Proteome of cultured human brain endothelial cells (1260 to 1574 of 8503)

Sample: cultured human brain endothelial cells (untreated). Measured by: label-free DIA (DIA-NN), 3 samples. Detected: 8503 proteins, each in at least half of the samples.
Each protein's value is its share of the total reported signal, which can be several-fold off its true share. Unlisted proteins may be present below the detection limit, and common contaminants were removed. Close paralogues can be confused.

KPNA4 (Importin subunit alpha-3) [O00629]: 100 ppm; UBA6 (Ubiquitin-like modifier-activating enzyme 6) [A0AVT1]: 100 ppm; ABCF2 (ATP-binding cassette sub-family F member 2) [Q9UG63]: 100 ppm; CPPED1 (Serine/threonine-protein phosphatase CPPED1) [Q9BRF8]: 100 ppm; SEC24C (Protein transport protein Sec24C) [P53992]: 100 ppm; GCN1 (Stalled ribosome sensor GCN1) [Q92616]: 100 ppm; TMX1 (Thioredoxin-related transmembrane protein 1) [Q9H3N1]: 100 ppm; IRGQ (Immunity-related GTPase family Q protein) [Q8WZA9]: 100 ppm; SRP19 (Signal recognition particle 19 kDa protein) [P09132]: 100 ppm; ABCF1 (ATP-binding cassette sub-family F member 1) [Q8NE71]: 100 ppm; HUWE1 (E3 ubiquitin-protein ligase HUWE1) [Q7Z6Z7]: 100 ppm; NUCB1 (Nucleobindin-1) [Q02818]: 100 ppm; NUP50 (Nuclear pore complex protein Nup50) [Q9UKX7]: 100 ppm; UQCRC1 (Cytochrome b-c1 complex subunit 1, mitochondrial) [P31930]: 100 ppm; ZRANB2 (Zinc finger Ran-binding domain-containing protein 2) [O95218]: 100 ppm; MACF1 (Microtubule-actin cross-linking factor 1, isoforms 1/2/3/4/5) [Q9UPN3]: 100 ppm; SAMM50 (Sorting and assembly machinery component 50 homolog) [Q9Y512]: 100 ppm; PLS1 (Plastin-1) [Q14651]: 100 ppm; SULT1B1 (Sulfotransferase 1B1) [O43704]: 100 ppm; JPT2 (Jupiter microtubule associated homolog 2) [Q9H910]: 100 ppm; PHPT1 (14 kDa phosphohistidine phosphatase) [Q9NRX4]: 100 ppm; NAE1 (NEDD8-activating enzyme E1 regulatory subunit) [Q13564]: 100 ppm; KLC1 (Kinesin light chain 1) [Q07866]: 100 ppm; RPE (Ribulose-phosphate 3-epimerase) [Q96AT9]: 100 ppm.
MTA2 (Metastasis-associated protein MTA2) [O94776]: 100 ppm; SAE1 (SUMO-activating enzyme subunit 1) [Q9UBE0]: 100 ppm; SDHA (Succinate dehydrogenase [ubiquinone] flavoprotein subunit, mitochondrial) [P31040]: 100 ppm; RAB6A (Ras-related protein Rab-6A) [P20340]: 100 ppm; ATP5MK (ATP synthase F(0) complex subunit k, mitochondrial) [Q96IX5]: 100 ppm; PRKAR2A (cAMP-dependent protein kinase type II-alpha regulatory subunit) [P13861]: 100 ppm; BTF3L4 (Transcription factor BTF3 homolog 4) [Q96K17]: 100 ppm; GPX4 (Phospholipid hydroperoxide glutathione peroxidase GPX4) [P36969]: 100 ppm; EIF3J (Eukaryotic translation initiation factor 3 subunit J) [O75822]: 100 ppm; RPL37A (Large ribosomal subunit protein eL43) [P61513]: 100 ppm; AP1M1 (AP-1 complex subunit mu-1) [Q9BXS5]: 100 ppm; CD81 (CD81 antigen) [P60033]: 100 ppm; XPNPEP1 (Xaa-Pro aminopeptidase 1) [Q9NQW7]: 100 ppm; FLII (Protein flightless-1 homolog) [Q13045]: 100 ppm; FIS1 (Mitochondrial fission 1 protein) [Q9Y3D6]: 100 ppm; ATP1B1 (Sodium/potassium-transporting ATPase subunit beta-1) [P05026]: 100 ppm; TRMT112 (Multifunctional methyltransferase subunit TRM112-like protein) [Q9UI30]: 100 ppm; PTGS1 (Prostaglandin G/H synthase 1) [P23219]: 100 ppm; UBA3 (NEDD8-activating enzyme E1 catalytic subunit) [Q8TBC4]: 100 ppm; COPS2 (COP9 signalosome complex subunit 2) [P61201]: 100 ppm; PFDN5 (Prefoldin subunit 5) [Q99471]: 100 ppm; RPA2 (Replication protein A 32 kDa subunit) [P15927]: 100 ppm; ENAH (Protein enabled homolog) [Q8N8S7]: 99 ppm; PABPN1 (Polyadenylate-binding protein 2) [Q86U42]: 99 ppm.
ALDH6A1 (Methylmalonate-semialdehyde/malonate-semialdehyde dehydrogenase [acylating], mitochondrial) [Q02252]: 99 ppm; TIPRL (TIP41-like protein) [O75663]: 99 ppm; FKBP9 (Peptidyl-prolyl cis-trans isomerase FKBP9) [O95302]: 99 ppm; HEBP2 (Heme-binding protein 2) [Q9Y5Z4]: 99 ppm; SF3A2 (Splicing factor 3A subunit 2) [Q15428]: 99 ppm; LAMTOR5 (Ragulator complex protein LAMTOR5) [O43504]: 99 ppm; MRPS34 (Small ribosomal subunit protein mS34) [P82930]: 99 ppm; GOT1 (Aspartate aminotransferase, cytoplasmic) [P17174]: 99 ppm; CHCHD2 (Coiled-coil-helix-coiled-coil-helix domain-containing protein 2) [Q9Y6H1]: 99 ppm; DNM2 (Dynamin-2) [P50570]: 99 ppm; MICAL2 ([F-actin]-monooxygenase MICAL2) [O94851]: 98 ppm; UAP1 (UDP-N-acetylhexosamine pyrophosphorylase) [Q16222]: 98 ppm; SLC25A1 (Tricarboxylate transport protein, mitochondrial) [P53007]: 98 ppm; PQBP1 (Polyglutamine-binding protein 1) [O60828]: 98 ppm; SUGT1 (Protein SGT1 homolog) [Q9Y2Z0]: 98 ppm; LRRC47 (Leucine-rich repeat-containing protein 47) [Q8N1G4]: 98 ppm; SMAP (Small acidic protein) [O00193]: 98 ppm; USP25 (Ubiquitin carboxyl-terminal hydrolase 25) [Q9UHP3]: 98 ppm; DCTN3 (Dynactin subunit 3) [O75935]: 98 ppm; HACD3 (Very-long-chain (3R)-3-hydroxyacyl-CoA dehydratase 3) [Q9P035]: 98 ppm; RAP1GDS1 (Rap1 GTPase-GDP dissociation stimulator 1) [P52306]: 98 ppm; PCYOX1 (Prenylcysteine oxidase 1) [Q9UHG3]: 98 ppm; NAT10 (RNA cytidine acetyltransferase) [Q9H0A0]: 97 ppm; NFS1 (Cysteine desulfurase) [Q9Y697]: 97 ppm.
CBX1 (Chromobox protein homolog 1) [P83916]: 97 ppm; NIPSNAP2 (Protein NipSnap homolog 2) [O75323]: 97 ppm; SPCS2 (Signal peptidase complex subunit 2) [Q15005]: 97 ppm; EIF3I (Eukaryotic translation initiation factor 3 subunit I) [Q13347]: 97 ppm; TMEM165 (Putative divalent cation/proton antiporter TMEM165) [Q9HC07]: 97 ppm; ARHGAP1 (Rho GTPase-activating protein 1) [Q07960]: 97 ppm; BAG6 (Large proline-rich protein BAG6) [P46379]: 97 ppm; NPC1 (NPC intracellular cholesterol transporter 1) [O15118]: 96 ppm; MRPL15 (Large ribosomal subunit protein uL15m) [Q9P015]: 96 ppm; STAU1 (Double-stranded RNA-binding protein Staufen homolog 1) [O95793]: 96 ppm; CYFIP1 (Cytoplasmic FMR1-interacting protein 1) [Q7L576]: 96 ppm; PITRM1 (Presequence protease, mitochondrial) [Q5JRX3]: 96 ppm; TFG (Protein TFG) [Q92734]: 96 ppm; CTSA (Lysosomal protective protein) [P10619]: 96 ppm; AP2A2 (AP-2 complex subunit alpha-2) [O94973]: 96 ppm; APP (Amyloid-beta precursor protein) [P05067]: 96 ppm; LTBP1 (Latent-transforming growth factor beta-binding protein 1) [Q14766]: 96 ppm; NUP205 (Nuclear pore complex protein Nup205) [Q92621]: 96 ppm; PPP1R7 (Protein phosphatase 1 regulatory subunit 7) [Q15435]: 96 ppm; FAM162A (Protein FAM162A) [Q96A26]: 96 ppm; ACAA2 (3-ketoacyl-CoA thiolase, mitochondrial) [P42765]: 95 ppm; PPT1 (Palmitoyl-protein thioesterase 1) [P50897]: 95 ppm; SLC16A3 (Monocarboxylate transporter 4) [O15427]: 95 ppm; HCFC1 (Host cell factor 1) [P51610]: 95 ppm.
MRPL45 (Large ribosomal subunit protein mL45) [Q9BRJ2]: 95 ppm; SRPX (Sushi repeat-containing protein SRPX) [P78539]: 95 ppm; MGST1 (Microsomal glutathione S-transferase 1) [P10620]: 95 ppm; NPLOC4 (Nuclear protein localization protein 4 homolog) [Q8TAT6]: 95 ppm; SYNE2 (Nesprin-2) [Q8WXH0]: 95 ppm; NCOR2 (Nuclear receptor corepressor 2) [Q9Y618]: 95 ppm; NRP1 (Neuropilin-1) [O14786]: 95 ppm; GALE (UDP-glucose 4-epimerase) [Q14376]: 95 ppm; NOP56 (Nucleolar protein 56) [O00567]: 95 ppm; PDAP1 (28 kDa heat- and acid-stable phosphoprotein) [Q13442]: 95 ppm; EPHX1 (Epoxide hydrolase 1) [P07099]: 95 ppm; ARHGEF1 (Rho guanine nucleotide exchange factor 1) [Q92888]: 94 ppm; GSDMD (Gasdermin-D) [P57764]: 94 ppm; GNL1 (Guanine nucleotide-binding protein-like 1) [P36915]: 94 ppm; SEC24D (Protein transport protein Sec24D) [O94855]: 94 ppm; UBE2Z (Ubiquitin-conjugating enzyme E2 Z) [Q9H832]: 94 ppm; RHOG (Rho-related GTP-binding protein RhoG) [P84095]: 94 ppm; DNAJC10 (DnaJ homolog subfamily C member 10) [Q8IXB1]: 94 ppm; MBOAT7 (Membrane-bound acylglycerophosphatidylinositol O-acyltransferase MBOAT7) [Q96N66]: 94 ppm; SMU1 (WD40 repeat-containing protein SMU1) [Q2TAY7]: 94 ppm; ELMO1 (Engulfment and cell motility protein 1) [Q92556]: 94 ppm; APOE (Apolipoprotein E) [P02649]: 94 ppm; RAB1A (Ras-related protein Rab-1A) [P62820]: 94 ppm; TJP1 (Tight junction protein 1) [Q07157]: 94 ppm.
PRPS2/PRPS1 (Ribose-phosphate pyrophosphokinase 2) [P11908]: 94 ppm; PDXK (Pyridoxal kinase) [O00764]: 94 ppm; ATAD3B/ATAD3A (ATPase family AAA domain-containing protein 3B) [Q5T9A4]: 94 ppm; NDUFS8 (NADH dehydrogenase [ubiquinone] iron-sulfur protein 8, mitochondrial) [O00217]: 94 ppm; DNAJA2 (DnaJ homolog subfamily A member 2) [O60884]: 94 ppm; ADAR (Double-stranded RNA-specific adenosine deaminase) [P55265]: 94 ppm; CAVIN3 (Caveolae-associated protein 3) [Q969G5]: 94 ppm; CTNNBL1 (Beta-catenin-like protein 1) [Q8WYA6]: 94 ppm; RAI14 (Ankycorbin) [Q9P0K7]: 94 ppm; ATP6V1G1 (V-type proton ATPase subunit G 1) [O75348]: 94 ppm; ASCC3 (Activating signal cointegrator 1 complex subunit 3) [Q8N3C0]: 94 ppm; MYBBP1A (Myb-binding protein 1A) [Q9BQG0]: 94 ppm; PFKM (ATP-dependent 6-phosphofructokinase, muscle type) [P08237]: 94 ppm; CAPG (Macrophage-capping protein) [P40121]: 94 ppm; SORD (Sorbitol dehydrogenase) [Q00796]: 94 ppm; GYS1 (Glycogen [starch] synthase, muscle) [P13807]: 94 ppm; EI24 (Etoposide-induced protein 2.4 homolog) [O14681]: 93 ppm; ATP5F1EP2 (ATP synthase subunit epsilon-like protein, mitochondrial) [Q5VTU8]: 93 ppm; NUP214 (Nuclear pore complex protein Nup214) [P35658]: 93 ppm; RAB13 (Ras-related protein Rab-13) [P51153]: 93 ppm; IGF2BP1 (Insulin-like growth factor 2 mRNA-binding protein 1) [Q9NZI8]: 93 ppm; HIP1R (Huntingtin-interacting protein 1-related protein) [O75146]: 93 ppm; DRG1 (Developmentally-regulated GTP-binding protein 1) [Q9Y295]: 93 ppm; TOMM40 (Mitochondrial import receptor subunit TOM40 homolog) [O96008]: 93 ppm.
TPM2 (Tropomyosin beta chain) [P07951]: 93 ppm; ARNT (Aryl hydrocarbon receptor nuclear translocator) [P27540]: 93 ppm; SF3A1 (Splicing factor 3A subunit 1) [Q15459]: 93 ppm; SSRP1 (FACT complex subunit SSRP1) [Q08945]: 93 ppm; GSPT1/GSPT2 (Eukaryotic peptide chain release factor GTP-binding subunit ERF3A) [P15170]: 93 ppm; TPP2 (Tripeptidyl-peptidase 2) [P29144]: 93 ppm; ARHGAP18 (Rho GTPase-activating protein 18) [Q8N392]: 92 ppm; FLOT1 (Flotillin-1) [O75955]: 92 ppm; MTAP (S-methyl-5'-thioadenosine phosphorylase) [Q13126]: 92 ppm; ATP6V1E1 (V-type proton ATPase subunit E 1) [P36543]: 92 ppm; TMEM109 (Voltage-gated monoatomic cation channel TMEM109) [Q9BVC6]: 92 ppm; SRSF2 (Serine/arginine-rich splicing factor 2) [Q01130]: 92 ppm; TMX3 (Protein disulfide-isomerase TMX3) [Q96JJ7]: 92 ppm; WASF2 (Actin-binding protein WASF2) [Q9Y6W5]: 91 ppm; COPS6 (COP9 signalosome complex subunit 6) [Q7L5N1]: 91 ppm; TM9SF4 (Transmembrane 9 superfamily member 4) [Q92544]: 91 ppm; RPL36AL (Ribosomal protein eL42-like) [Q969Q0]: 91 ppm; THYN1 (Thymocyte nuclear protein 1) [Q9P016]: 91 ppm; TMEM201 (Transmembrane protein 201) [Q5SNT2]: 91 ppm; DNPEP (Aspartyl aminopeptidase) [Q9ULA0]: 91 ppm; CZIB (CXXC motif containing zinc binding protein) [Q9NWV4]: 91 ppm; CLNS1A (Methylosome subunit pICln) [P54105]: 91 ppm; EMD (Emerin) [P50402]: 91 ppm; ACTL6A (Actin-like protein 6A) [O96019]: 90 ppm.
DERL1 (Derlin-1) [Q9BUN8]: 90 ppm; CYB5B (Cytochrome b5 type B) [O43169]: 90 ppm; IDH3A (Isocitrate dehydrogenase [NAD] subunit alpha, mitochondrial) [P50213]: 90 ppm; PITPNA (Phosphatidylinositol transfer protein alpha isoform) [Q00169]: 90 ppm; P4HA1 (Prolyl 4-hydroxylase subunit alpha-1) [P13674]: 90 ppm; TIE1 (Tyrosine-protein kinase receptor Tie-1) [P35590]: 90 ppm; HSPA4L (Heat shock 70 kDa protein 4L) [O95757]: 90 ppm; LAMA4 (Laminin subunit alpha-4) [Q16363]: 89 ppm; NRAS/HRAS/KRAS (GTPase NRas) [P01111]: 89 ppm; SF3B6 (Splicing factor 3B subunit 6) [Q9Y3B4]: 89 ppm; SEPTIN11 (Septin-11) [Q9NVA2]: 89 ppm; LAMTOR1 (Ragulator complex protein LAMTOR1) [Q6IAA8]: 89 ppm; ECH1 (Delta(3,5)-Delta(2,4)-dienoyl-CoA isomerase, mitochondrial) [Q13011]: 89 ppm; EBP (3-beta-hydroxysteroid-Delta(8),Delta(7)-isomerase) [Q15125]: 89 ppm; ERAP2 (Endoplasmic reticulum aminopeptidase 2) [Q6P179]: 89 ppm; TTC1 (Tetratricopeptide repeat protein 1) [Q99614]: 89 ppm; PACSIN2 (Protein kinase C and casein kinase substrate in neurons protein 2) [Q9UNF0]: 89 ppm; NDUFB3 (NADH dehydrogenase [ubiquinone] 1 beta subcomplex subunit 3) [O43676]: 89 ppm; TWF1 (Twinfilin-1) [Q12792]: 89 ppm; NDUFV1 (NADH dehydrogenase [ubiquinone] flavoprotein 1, mitochondrial) [P49821]: 89 ppm; GORASP2 (Golgi reassembly-stacking protein 2) [Q9H8Y8]: 89 ppm; LZIC (Protein LZIC) [Q8WZA0]: 89 ppm; DNAJA1 (DnaJ homolog subfamily A member 1) [P31689]: 89 ppm; DDX19A/DDX19B (ATP-dependent RNA helicase DDX19A) [Q9NUU7]: 89 ppm.
CCT6B (T-complex protein 1 subunit zeta-2) [Q92526]: 89 ppm; EMG1 (Ribosomal RNA small subunit methyltransferase NEP1) [Q92979]: 89 ppm; STAT3 (Signal transducer and activator of transcription 3) [P40763]: 88 ppm; DLAT (Dihydrolipoyllysine-residue acetyltransferase component of pyruvate dehydrogenase complex, mitochondrial) [P10515]: 88 ppm; HGS (Hepatocyte growth factor-regulated tyrosine kinase substrate) [O14964]: 88 ppm; GTF2I (General transcription factor II-I) [P78347]: 88 ppm; SERPINB1 (Leukocyte elastase inhibitor) [P30740]: 88 ppm; ATXN2L (Ataxin-2-like protein) [Q8WWM7]: 88 ppm; NCAPD2 (Condensin complex subunit 1) [Q15021]: 88 ppm; MOB1B/MOB1A (MOB kinase activator 1B) [Q7L9L4]: 88 ppm; PAK3/PAK1/PAK2 (Serine/threonine-protein kinase PAK 3) [O75914]: 88 ppm; PNPO (Pyridoxine-5'-phosphate oxidase) [Q9NVS9]: 88 ppm; CHORDC1 (Cysteine and histidine-rich domain-containing protein 1) [Q9UHD1]: 88 ppm; PRPF40A (Pre-mRNA-processing factor 40 homolog A) [O75400]: 88 ppm; STAT1 (Signal transducer and activator of transcription 1-alpha/beta) [P42224]: 88 ppm; SH3GLB1 (Endophilin-B1) [Q9Y371]: 87 ppm; NOMO1/NOMO2 (BOS complex subunit NOMO1) [Q15155]: 87 ppm; ERO1A (ERO1-like protein alpha) [Q96HE7]: 87 ppm; NDUFB11 (NADH dehydrogenase [ubiquinone] 1 beta subcomplex subunit 11, mitochondrial) [Q9NX14]: 87 ppm; EIF2A (Eukaryotic translation initiation factor 2A) [Q9BY44]: 87 ppm; ABRACL (Costars family protein ABRACL) [Q9P1F3]: 87 ppm; LETM1 (Mitochondrial proton/calcium exchanger protein) [O95202]: 87 ppm; TRAPPC3 (Trafficking protein particle complex subunit 3) [O43617]: 86 ppm; PGP (Glycerol-3-phosphate phosphatase) [A6NDG6]: 86 ppm.
QDPR (Dihydropteridine reductase) [P09417]: 86 ppm; PLXND1 (Plexin-D1) [Q9Y4D7]: 86 ppm; NSUN2 (RNA cytosine C(5)-methyltransferase NSUN2) [Q08J23]: 86 ppm; CUL4B (Cullin-4B) [Q13620]: 86 ppm; NDUFA2 (NADH dehydrogenase [ubiquinone] 1 alpha subcomplex subunit 2) [O43678]: 86 ppm; HEBP1 (Heme-binding protein 1) [Q9NRV9]: 86 ppm; VPS41 (Vacuolar protein sorting-associated protein 41 homolog) [P49754]: 86 ppm; RALB (Ras-related protein Ral-B) [P11234]: 86 ppm; CCDC6 (Coiled-coil domain-containing protein 6) [Q16204]: 85 ppm; RAD23A (UV excision repair protein RAD23 homolog A) [P54725]: 85 ppm; NDUFS7 (NADH dehydrogenase [ubiquinone] iron-sulfur protein 7, mitochondrial) [O75251]: 85 ppm; NOP2 (28S rRNA (cytosine(4447)-C(5))-methyltransferase) [P46087]: 85 ppm; TFPI2 (Tissue factor pathway inhibitor 2) [P48307]: 85 ppm; ALDH3A2 (Aldehyde dehydrogenase family 3 member A2) [P51648]: 85 ppm; TPR (Nucleoprotein TPR) [P12270]: 85 ppm; TINAGL1 (Tubulointerstitial nephritis antigen-like) [Q9GZM7]: 85 ppm; HSD17B12 (Very-long-chain 3-oxoacyl-CoA reductase) [Q53GQ0]: 85 ppm; NUP98 (Nuclear pore complex protein Nup98-Nup96) [P52948]: 85 ppm; PML (Protein PML) [P29590]: 85 ppm; SPTLC1 (Serine palmitoyltransferase 1) [O15269]: 85 ppm; MT-CO1 (Cytochrome c oxidase subunit 1) [P00395]: 85 ppm; NDRG3 (Protein NDRG3) [Q9UGV2]: 84 ppm; ACSL4 (Long-chain-fatty-acid--CoA ligase 4) [O60488]: 84 ppm; NDUFB9 (NADH dehydrogenase [ubiquinone] 1 beta subcomplex subunit 9) [Q9Y6M9]: 84 ppm.
PRPF6 (Pre-mRNA-processing factor 6) [O94906]: 84 ppm; C1QTNF5 (Complement C1q tumor necrosis factor-related protein 5) [Q9BXJ0]: 84 ppm; GALNT2 (Polypeptide N-acetylgalactosaminyltransferase 2) [Q10471]: 84 ppm; PPP1R12A (Protein phosphatase 1 regulatory subunit 12A) [O14974]: 84 ppm; PTBP2 (Polypyrimidine tract-binding protein 2) [Q9UKA9]: 84 ppm; LSM8 (U6 snRNA-associated Sm-like protein LSm8) [O95777]: 84 ppm; MPST (3-mercaptopyruvate sulfurtransferase) [P25325]: 84 ppm; CDC5L (Cell division cycle 5-like protein) [Q99459]: 84 ppm; GRB2 (Growth factor receptor-bound protein 2) [P62993]: 84 ppm; TP53BP1 (TP53-binding protein 1) [Q12888]: 84 ppm; HADH (Hydroxyacyl-coenzyme A dehydrogenase, mitochondrial) [Q16836]: 84 ppm; RBX1 (E3 ubiquitin-protein ligase RBX1) [P62877]: 83 ppm; EFL1 (Elongation factor-like GTPase 1) [Q7Z2Z2]: 83 ppm; ARHGAP17 (Rho GTPase-activating protein 17) [Q68EM7]: 83 ppm; APEH (Acylamino-acid-releasing enzyme) [P13798]: 83 ppm; EPHA2 (Ephrin type-A receptor 2) [P29317]: 83 ppm; ZNF185 (Zinc finger protein 185) [O15231]: 83 ppm; RBBP7 (Histone-binding protein RBBP7) [Q16576]: 83 ppm; ADD3 (Gamma-adducin) [Q9UEY8]: 83 ppm; CPNE3 (Copine-3) [O75131]: 83 ppm; CASP3 (Caspase-3) [P42574]: 83 ppm; RAB5A (Ras-related protein Rab-5A) [P20339]: 83 ppm; TFAM (Transcription factor A, mitochondrial) [Q00059]: 83 ppm; UGDH (UDP-glucose 6-dehydrogenase) [O60701]: 82 ppm.
TBCB (Tubulin-folding cofactor B) [Q99426]: 82 ppm; ENTPD1 (Ectonucleoside triphosphate diphosphohydrolase 1) [P49961]: 82 ppm; CD109 (CD109 antigen) [Q6YHK3]: 82 ppm; RANBP2 (E3 SUMO-protein ligase RanBP2) [P49792]: 82 ppm; GNAQ (Guanine nucleotide-binding protein G(q) subunit alpha) [P50148]: 82 ppm; NUBP1 (Cytosolic Fe-S cluster assembly factor NUBP1) [P53384]: 82 ppm; YES1 (Tyrosine-protein kinase Yes) [P07947]: 82 ppm; GLTP (Glycolipid transfer protein) [Q9NZD2]: 82 ppm; ARID1B (AT-rich interactive domain-containing protein 1B) [Q8NFD5]: 82 ppm; MYADM (Myeloid-associated differentiation marker) [Q96S97]: 82 ppm; TAPBP (Tapasin) [O15533]: 82 ppm; SNCG (Gamma-synuclein) [O76070]: 82 ppm; VAMP3 (Vesicle-associated membrane protein 3) [Q15836]: 81 ppm; RAB32 (Ras-related protein Rab-32) [Q13637]: 81 ppm; CAB39 (Calcium-binding protein 39) [Q9Y376]: 81 ppm; ISOC1 (Isochorismatase domain-containing protein 1) [Q96CN7]: 81 ppm; CNP (2',3'-cyclic-nucleotide 3'-phosphodiesterase) [P09543]: 81 ppm; TRIR (Telomerase RNA component interacting RNase) [Q9BQ61]: 81 ppm; ASPH (Aspartyl/asparaginyl beta-hydroxylase) [Q12797]: 81 ppm; SUCLG2 (Succinate--CoA ligase [GDP-forming] subunit beta, mitochondrial) [Q96I99]: 81 ppm; PCNP (PEST proteolytic signal-containing nuclear protein) [Q8WW12]: 81 ppm; FAM107B (Protein FAM107B) [Q9H098]: 81 ppm; ACAD9 (Complex I assembly factor ACAD9, mitochondrial) [Q9H845]: 81 ppm; PITPNB (Phosphatidylinositol transfer protein beta isoform) [P48739]: 81 ppm.
USP10 (Ubiquitin carboxyl-terminal hydrolase 10) [Q14694]: 81 ppm; AP3B1 (AP-3 complex subunit beta-1) [O00203]: 81 ppm; PLCG1 (1-phosphatidylinositol 4,5-bisphosphate phosphodiesterase gamma-1) [P19174]: 81 ppm; CARHSP1 (Calcium-regulated heat-stable protein 1) [Q9Y2V2]: 81 ppm; GFPT1 (Glutamine--fructose-6-phosphate aminotransferase [isomerizing] 1) [Q06210]: 80 ppm; BOP1 (Ribosome biogenesis protein BOP1) [Q14137]: 80 ppm; LRRC40 (Leucine-rich repeat-containing protein 40) [Q9H9A6]: 80 ppm; SRPRA (Signal recognition particle receptor subunit alpha) [P08240]: 80 ppm; PPIC (Peptidyl-prolyl cis-trans isomerase C) [P45877]: 80 ppm; MYCT1 (Myc target protein 1) [Q8N699]: 80 ppm; DDAH1 (N(G),N(G)-dimethylarginine dimethylaminohydrolase 1) [O94760]: 80 ppm; ATP2B4 (Plasma membrane calcium-transporting ATPase 4) [P23634]: 80 ppm; CCDC47 (PAT complex subunit CCDC47) [Q96A33]: 80 ppm; TSPO (Translocator protein) [P30536]: 79 ppm; RAB5B (Ras-related protein Rab-5B) [P61020]: 79 ppm; SNX2 (Sorting nexin-2) [O60749]: 79 ppm; CPOX (Oxygen-dependent coproporphyrinogen-III oxidase, mitochondrial) [P36551]: 79 ppm; C11orf98 (Uncharacterized protein C11orf98) [E9PRG8]: 79 ppm; KTN1 (Kinectin) [Q86UP2]: 79 ppm; HOMER3 (Homer protein homolog 3) [Q9NSC5]: 79 ppm; ADSL (Adenylosuccinate lyase) [P30566]: 79 ppm; CCAR1 (Cell division cycle and apoptosis regulator protein 1) [Q8IX12]: 79 ppm; AGK (Acylglycerol kinase, mitochondrial) [Q53H12]: 79 ppm; SORBS3 (Vinexin) [O60504]: 79 ppm.
VRK1 (Serine/threonine-protein kinase VRK1) [Q99986]: 79 ppm; CHD4 (Chromodomain-helicase-DNA-binding protein 4) [Q14839]: 79 ppm; HAGH (Hydroxyacylglutathione hydrolase, mitochondrial) [Q16775]: 79 ppm.